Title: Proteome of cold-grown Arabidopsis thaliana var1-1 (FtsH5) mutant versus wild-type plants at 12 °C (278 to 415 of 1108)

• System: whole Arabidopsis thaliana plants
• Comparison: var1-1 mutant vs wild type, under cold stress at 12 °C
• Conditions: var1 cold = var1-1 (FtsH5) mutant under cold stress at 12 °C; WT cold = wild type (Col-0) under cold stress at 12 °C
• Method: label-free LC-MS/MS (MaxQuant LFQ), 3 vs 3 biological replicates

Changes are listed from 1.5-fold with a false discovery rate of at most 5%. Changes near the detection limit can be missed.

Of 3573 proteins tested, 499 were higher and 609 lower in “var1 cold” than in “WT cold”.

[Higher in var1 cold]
• Cytidine deaminase 1 (CDA1) [O65896]: 3.8-fold, 3/3 agree, q=0.002
• RNI-like superfamily protein (MFC19.17) [A0A1P8B9J5]: 3.8-fold, 3/3 agree, q=0.004
• Jacalin-related lectin 4 (JAL4) [Q9LQ31]: 3.8-fold, 3/3 agree, q=0.0008
• Disease resistance RPP13-like protein 4 (RPP13L4) [Q38834]: 3.7-fold, 3/3 agree, q=0.04
• NDR1/HIN1-like protein 3 (NHL3) [Q9FNH6]: 3.7-fold, 3/3 agree, q=0.002
• Diphthine--ammonia ligase (At3g04480) [F4J3Q1]: 3.7-fold, 2/2 agree, q=0.02
• Protein STRICTOSIDINE SYNTHASE-LIKE 9 (SSL9) [Q9M1J6]: 3.7-fold, 3/3 agree, q=0.02
• Nascent polypeptide-associated complex subunit beta (At1g73230) [Q9CAT7]: 3.6-fold, 3/3 agree, q=0.02
• 5'-3' exoribonuclease 4 (XRN4) [Q9FQ04]: 3.6-fold, 3/3 agree, q=0.003
• Indole-3-acetaldehyde oxidase (AAO2) [Q7G192]: 3.6-fold, 3/3 agree, q=0.003
• Probable cysteine protease RD19C (RD19C) [Q9SUL1]: 3.6-fold, 3/3 agree, q=0.0007
• Phospholipase-like protein (PEARLI 4) family protein (At4g38550) [Q9C5F6]: 3.6-fold, 3/3 agree, q=0.001
• Glutathione S-transferase Z1 (GSTZ1) [Q9ZVQ3]: 3.6-fold, 3/3 agree, q=0.0005
• Cysteine protease RD19A (RD19A) [P43296]: 3.5-fold, 3/3 agree, q=0.003
• Mitogen-activated protein kinase 3 (MPK3) [Q39023]: 3.5-fold, 3/3 agree, q=0.003
• Non-specific lipid-transfer protein 2 (LTP2) [Q9S7I3]: 3.5-fold, 3/3 agree, q=0.001
• Glutamate dehydrogenase 1 (GDH1) [Q43314]: 3.5-fold, 3/3 agree, q=0.0007
• 1,4-dihydroxy-2-naphthoyl-CoA thioesterase 1 (DHNAT1) [Q9SX65]: 3.5-fold, 3/3 agree, q=0.005
• NEDD8-activating enzyme E1 catalytic subunit (ECR1) [O65041]: 3.5-fold, 3/3 agree, q=0.0008
• Proteasome activator subunit 4 (PA200) [F4JC97]: 3.4-fold, 3/3 agree, q=0.0004
• Probable acyl-activating enzyme 5, peroxisomal (AAE5) [Q9FFE6]: 3.4-fold, 3/3 agree, q=0.002
• AIG2-like protein B (AIG2LB) [Q9FIX1]: 3.4-fold, 3/3 agree, q=0.004
• At4g01700 (At4g01700) [Q9ZSI6]: 3.4-fold, 3/3 agree, q=0.001
• Probable carboxylesterase 12 (CXE12) [Q9SMN0]: 3.4-fold, 3/3 agree, q=0.02
• Class V chitinase (ChiC) [O81862]: 3.4-fold, 3/3 agree, q=0.0002
• Multicopper oxidase LPR2 (LPR2) [Q949X9]: 3.4-fold, 3/3 agree, q=0.01
• Calmodulin-like protein 12 (CML12) [P25071]: 3.3-fold, 3/3 agree, q=0.002
• Sucrose synthase 1 (SUS1) [P49040]: 3.3-fold, 3/3 agree, q=0.0005
• Mitochondrial uncoupling protein 5 (PUMP5) [Q9SJY5]: 3.3-fold, 3/3 agree, q=0.02
• Sterol carrier protein 2 (SCP2) [Q9FMN0]: 3.3-fold, 3/3 agree, q=0.01
• At1g55450/T5A14_14 (At1g55450) [Q9ZVU4]: 3.3-fold, 3/3 agree, q=0.004
• Cytochrome P450 71B6 (CYP71B6) [O65787]: 3.2-fold, 3/3 agree, q=0.01
• Thiohydroximate-O-sulfate sulfur/sulfate-lyase (nitrile-forming) NSP5 (NSP5) [Q93XW5]: 3.2-fold, 3/3 agree, q=0.01
• Adenine nucleotide alpha hydrolases-like superfamily protein (At1g09740) [Q84TF6]: 3.2-fold, 3/3 agree, q=0.006
• Cytochrome P450 81D1 (CYP81D1) [Q9FG65]: 3.2-fold, 3/3 agree, q=0.02
• ARM repeat superfamily protein (At2g26780) [A0A1P8AX98]: 3.1-fold, 3/3 agree, q=0.0005
• AT3g15090/K15M2_24 (At3g15090) [Q9LK96]: 3.1-fold, 3/3 agree, q=0.006
• Ankyrin repeat family protein (At2g03430) [Q8GZ22]: 3.1-fold, 2/2 agree, q=0.01
• Beta-ureidopropionase (PYD3) [Q8H183]: 3.1-fold, 3/3 agree, q=0.05
• Mitogen-activated protein kinase 4 (MPK4) [Q39024]: 3.1-fold, 3/3 agree, q=0.001
• Aspartic proteinase A1 (APA1) [O65390]: 3-fold, 3/3 agree, q=0.0001
• Periodic tryptophan protein 2 (PWP2) [Q8VYZ5]: 3-fold, 3/3 agree, q=0.01
• CHCH domain protein (AT12CYS-1) [Q9FME9]: 3-fold, 3/3 agree, q=0.001
• Indole-3-acetic acid-amido synthetase GH3.6 (GH3.6) [Q9LSQ4]: 3-fold, 3/3 agree, q=0.02
• Probable fructokinase-7 (At5g51830) [Q9FLH8]: 3-fold, 3/3 agree, q=0.003
• Urease (URE) [Q9SR52]: 3-fold, 3/3 agree, q=0.02
• Isocitrate dehydrogenase [NAD] regulatory subunit 2, mitochondrial (IDH2) [P93032]: 3-fold, 3/3 agree, q=0.003
• At2g39670/F17A14.4 (At2g39670) [O48815]: 3-fold, 3/3 agree, q=0.003
• Protein disulfide isomerase-like 1-3 (PDIL1-3) [Q8VX13]: 2.9-fold, 3/3 agree, q=0.001
• Aldehyde dehydrogenase family 7 member B4 (ALDH7B4) [Q9SYG7]: 2.9-fold, 3/3 agree, q=9e-05
• ATP-dependent 6-phosphofructokinase 5, chloroplastic (PFK5) [Q8VYN6]: 2.9-fold, 3/3 agree, q=0.002
• UDP-glycosyltransferase 84A3 (UGT84A3) [O23401]: 2.9-fold, 3/3 agree, q=0.04
• Heat shock 70 kDa protein 10, mitochondrial (HSP70-10) [Q9LDZ0]: 2.9-fold, 3/3 agree, q=0.001
• Probable 2-oxoacid dependent dioxygenase (GSL-OH) [Q9SKK4]: 2.9-fold, 3/3 agree, q=0.0001
• Alcohol dehydrogenase-like 4 (At1g64710) [Q8VZ49]: 2.9-fold, 3/3 agree, q=0.04
• Uncharacterized aarF domain-containing protein kinase At5g05200, chloroplastic (At5g05200) [Q9ASX5]: 2.9-fold, 3/3 agree, q=0.02
• Indole-3-acetaldehyde oxidase (AAO1) [Q7G193]: 2.8-fold, 3/3 agree, q=0.004
• Aldo-keto reductase family 4 member C8 (AKR4C8) [O80944]: 2.8-fold, 3/3 agree, q=0.001
• Indole-3-glycerol phosphate synthase, chloroplastic (IGPS) [P49572]: 2.8-fold, 3/3 agree, q=0.001
• glucose-6-phosphate 1-epimerase (At4g25900) [Q940G5]: 2.8-fold, 3/3 agree, q=0.003
• UDP-glucose 4-epimerase 5 (UGE5) [Q9SN58]: 2.8-fold, 3/3 agree, q=0.009
• Probable cinnamyl alcohol dehydrogenase 1 (CAD1) [Q9CAI3]: 2.8-fold, 3/3 agree, q=0.0002
• Aspartate aminotransferase, cytoplasmic isozyme 1 (ASP2) [P46645]: 2.8-fold, 3/3 agree, q=8e-05
• Dihydroorotate dehydrogenase (DUF3598) (At2g44760) [F4IV18]: 2.8-fold, 3/3 agree, q=0.002
• Catalase-3 (CAT3) [Q42547]: 2.8-fold, 3/3 agree, q=0.0001
• Eukaryotic translation initiation factor 5A-3 (ELF5A-3) [Q9C505]: 2.8-fold, 3/3 agree, q=0.0003
• Acetylornithine deacetylase (At4g17830) [Q9C5C4]: 2.8-fold, 3/3 agree, q=0.005
• Alpha/beta-Hydrolases superfamily protein (F1P2.140) [Q9SN79]: 2.8-fold, 3/3 agree, q=0.01
• Nuclear transport factor 2 (NTF2) family protein (MUK11.15) [Q9FMC7]: 2.7-fold, 3/3 agree, q=0.003

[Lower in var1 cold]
• Light-harvesting complex-like protein 3 isotype 2, chloroplastic (LIL3.2) [Q6NKS4]: 6.6-fold, 3/3 agree, q=1e-05
• NAD(P)-linked oxidoreductase superfamily protein (At1g14345) [Q949S6]: 6.5-fold, 3/3 agree, q=0.001
• Protein SUPPRESSOR OF QUENCHING 1, chloroplastic (SOQ1) [Q8VZ10]: 6.3-fold, 2/2 agree, q=0.01
• At2g21530 (At2g21530) [Q8GWP4]: 6.3-fold, 3/3 agree, q=8e-05
• Thylakoid lumenal 15.0 kDa protein 2, chloroplastic (At5g52970) [Q9LVV5]: 6.1-fold, 3/3 agree, q=0.0001
• Plastidal glycolate/glycerate translocator 1, chloroplastic (PLGG1) [Q9FVQ4]: 6.1-fold, 3/3 agree, q=0.0003
• Rieske (2Fe-2S) domain-containing protein (PSB33) [Q9C9I7]: 6-fold, 3/3 agree, q=9e-06
• Peroxidase 57 (PER57) [Q43729]: 6-fold, 3/3 agree, q=0.0003
• Protochlorophyllide reductase B, chloroplastic (PORB) [P21218]: 6-fold, 3/3 agree, q=0.0002
• Non-classical arabinogalactan protein 31 (AGP31) [Q9FZA2]: 6-fold, 3/3 agree, q=0.0002
• Oxygen-evolving enhancer protein 2-1, chloroplastic (PSBP1) [Q42029]: 5.9-fold, 3/3 agree, q=3e-05
• Gibberellin-regulated protein 6 (GASA6/GASA13) [Q6NMQ7]: 5.9-fold, 2/2 agree, q=0.003
• 12-oxophytodienoate reductase 1 (OPR1) [Q8LAH7]: 5.9-fold, 3/3 agree, q=9e-05
• Aquaporin TIP1-1 (TIP1-1) [P25818]: 5.7-fold, 2/2 agree, q=0.003
• Eukaryotic translation initiation factor 4B3 (EIF4B3) [Q9SZP8]: 5.6-fold, 3/3 agree, q=0.0008
• Oxygen-evolving enhancer protein 1-2, chloroplastic (PSBO2) [Q9S841]: 5.5-fold, 3/3 agree, q=0.001
• Protochlorophyllide reductase C, chloroplastic (PORC) [O48741]: 5.5-fold, 3/3 agree, q=0.0002
• DJ-1 protein homolog F (DJ1F) [Q9M1G8]: 5.5-fold, 2/2 agree, q=0.0005
• Nuclear protein (At1g16080) [Q9S9M7]: 5.5-fold, 3/3 agree, q=0.0002
• Sucrose-phosphate synthase 1 (SPS1) [Q94BT0]: 5.4-fold, 2/2 agree, q=0.008
• Beta-glucosidase 22 (BGLU22) [Q9C8Y9]: 5.4-fold, 3/3 agree, q=0.003
• Beta carbonic anhydrase 2, chloroplastic (BCA2) [P42737]: 5.3-fold, 3/3 agree, q=3e-05
• Thylakoid lumenal 15 kDa protein 1, chloroplastic (At2g44920) [O22160]: 5.2-fold, 3/3 agree, q=0.0003
• Carotene epsilon-monooxygenase, chloroplastic (CYP97C1) [Q6TBX7]: 5.2-fold, 3/3 agree, q=0.02
• Peroxidase 33 (PER33) [P24101]: 5.1-fold, 2/2 agree, q=0.002
• Cytochrome b6-f complex iron-sulfur subunit, chloroplastic (petC) [Q9ZR03]: 5.1-fold, 3/3 agree, q=0.0003
• Thiamine thiazole synthase, chloroplastic (THI1) [Q38814]: 5-fold, 3/3 agree, q=0.0001
• 1,4-dihydroxy-2-naphthoyl-CoA synthase, peroxisomal (MENB) [Q8GYN9]: 5-fold, 2/2 agree, q=0.0007
• Haloacid dehalogenase-like hydrolase domain-containing protein At4g39970 (At4g39970) [Q680K2]: 4.7-fold, 2/2 agree, q=0.0007
• UDP-glucuronate 4-epimerase 6 (GAE6) [Q9LIS3]: 4.7-fold, 2/2 agree, q=0.003
• Photosystem II stability/assembly factor HCF136, chloroplastic (HCF136) [O82660]: 4.7-fold, 3/3 agree, q=2e-05
• Protein KINESIN LIGHT CHAIN-RELATED 1 (KLCR1) [O81629]: 4.7-fold, 3/3 agree, q=0.002
• Ferredoxin C 1, chloroplastic (FDC1) [O23344]: 4.7-fold, 2/2 agree, q=0.003
• Uncharacterized protein At3g61260 (At3g61260) [Q9M2D8]: 4.6-fold, 3/3 agree, q=0.01
• Probable chalcone--flavanone isomerase 3 (CHI3) [Q8VZW3]: 4.6-fold, 3/3 agree, q=0.0007
• Large ribosomal subunit protein bL27c (RPL27) [Q9FLN4]: 4.5-fold, 3/3 agree, q=0.0001
• Acclimation of photosynthesis to environment (APE1) [Q2HIR7]: 4.4-fold, 2/2 agree, q=7e-05
• Glutamine synthetase, chloroplastic/mitochondrial (GLN2) [Q43127]: 4.4-fold, 3/3 agree, q=8e-06
• Rubredoxin family protein (ENH1) [Q9FFJ2]: 4.3-fold, 3/3 agree, q=0.04
• Proline-tRNA ligase (DUF1680) (At5g12950) [Q9LXU4]: 4.2-fold, 3/3 agree, q=0.01
• Probable xyloglucan endotransglucosylase/hydrolase protein 7 (XTH7) [Q8LER3]: 4.2-fold, 3/3 agree, q=0.0001
• Leucine aminopeptidase (LKHA4) [Q9FY49]: 4.1-fold, 3/3 agree, q=0.001
• 3-ketoacyl-CoA synthase 10 (FDH) [Q570B4]: 4.1-fold, 3/3 agree, q=0.01
• Acetyl-coenzyme A carboxylase carboxyl transferase subunit beta, chloroplastic (accD) [P56765]: 4.1-fold, 3/3 agree, q=0.0003
• Fructose-bisphosphate aldolase 1, chloroplastic (FBA1) [Q9SJU4]: 4.1-fold, 3/3 agree, q=3e-05
• 4-alpha-glucanotransferase DPE1, chloroplastic/amyloplastic (DPE1) [Q9LV91]: 4-fold, 2/2 agree, q=0.002
• Subtilisin-like protease SBT1.6 (SBT1.6) [O49607]: 4-fold, 2/2 agree, q=0.04
• Endochitinase At2g43610 (At2g43610) [O22842]: 4-fold, 3/3 agree, q=0.0005
• Chloroplast stem-loop binding protein of 41 kDa b, chloroplastic (CSP41B) [Q9SA52]: 4-fold, 3/3 agree, q=2e-05
• Probable beta-D-xylosidase 7 (BXL7) [Q9SGZ5]: 4-fold, 3/3 agree, q=0.0005
• Delta(24)-sterol reductase (DIM) [Q39085]: 3.9-fold, 3/3 agree, q=6e-05
• Glutathione S-transferase DHAR2 (DHAR2) [Q9FRL8]: 3.9-fold, 3/3 agree, q=0.03
• Peptidyl-prolyl cis-trans isomerase CYP37, chloroplastic (CYP37) [P82869]: 3.9-fold, 3/3 agree, q=0.001
• ATP-dependent zinc metalloprotease FTSH 8, chloroplastic (FTSH8) [Q8W585]: 3.9-fold, 3/3 agree, q=0.0008
• Stearoyl-[acyl-carrier-protein] 9-desaturase 6, chloroplastic (S-ACP-DES6) [Q84VY3]: 3.8-fold, 2/2 agree, q=0.006
• Glycine cleavage system H protein 3, mitochondrial (GDH3) [Q9LQL0]: 3.8-fold, 3/3 agree, q=0.003
• Endoglucanase 10 (At1g75680) [Q8LCP6]: 3.8-fold, 2/2 agree, q=0.003
• Ferredoxin--NADP reductase, leaf isozyme 1, chloroplastic (LFNR1) [Q9FKW6]: 3.8-fold, 3/3 agree, q=0.0001
• Alpha-glucan phosphorylase 1 (PHS1) [Q9LIB2]: 3.8-fold, 3/3 agree, q=0.005
• Chlorophyll synthase, chloroplastic (CHLG) [Q38833]: 3.8-fold, 2/2 agree, q=0.04
• Glutathione S-transferase U20 (GSTU20) [Q8L7C9]: 3.7-fold, 3/3 agree, q=8e-05
• Small ribosomal subunit protein uS13c (RPS13) [P42732]: 3.7-fold, 3/3 agree, q=3e-05
• Malate dehydrogenase 1, peroxisomal (PMDH1) [O82399]: 3.7-fold, 2/2 agree, q=0.001
• Large ribosomal subunit protein cL37 (PSRP5) [Q9LER7]: 3.7-fold, 3/3 agree, q=8e-05
• Sulfoquinovosyl transferase SQD2 (SQD2) [Q8S4F6]: 3.7-fold, 2/2 agree, q=0.006
• Ferrochelatase-2, chloroplastic (FC2) [O04921]: 3.6-fold, 3/3 agree, q=0.004
• Probable histone H2A variant 3 (At1g52740/H2AV/At4g13570) [Q9C944]: 3.6-fold, 3/3 agree, q=0.0003
• Glutamate NMDA receptor subunit epsilon-1, putative (DUF3598) (BFA1) [F4J1U2]: 3.6-fold, 2/2 agree, q=0.005
• Peroxisomal membrane protein 11D (PEX11D) [O80845]: 3.6-fold, 3/3 agree, q=0.001